# VIT_19s0015g01720, Fructose-bisphosphate aldolase in Vitis vinifera

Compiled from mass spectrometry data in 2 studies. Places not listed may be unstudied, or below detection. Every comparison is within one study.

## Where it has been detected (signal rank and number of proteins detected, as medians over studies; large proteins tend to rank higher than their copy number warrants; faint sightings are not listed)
- leaf | rank 63 of 2900 (1 study)
- leaf (Vitis vinifera with Grapevine red blotch virus) | rank 66 of 3000 (1 study)
- young leaf | rank 80 of 2400 (1 study)
- young leaf (Vitis vinifera with Grapevine red blotch virus) | rank 100 of 2400 (1 study)
- leaf petiole (Vitis vinifera with Grapevine red blotch virus) | rank 1900 of 4000 (1 study)
- leaf petiole | rank 2300 of 3900 (1 study)

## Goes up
- veraison vs pre-veraison, in berry mesocarp of Niagara Rosada grapevine: 1.6x (n=3)

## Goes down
- post-veraison vs pre-veraison, in berry mesocarp of Niagara Rosada grapevine: 5.5x (n=3)
- post-veraison vs veraison, in berry mesocarp of Niagara Rosada grapevine: 8.5x (n=3)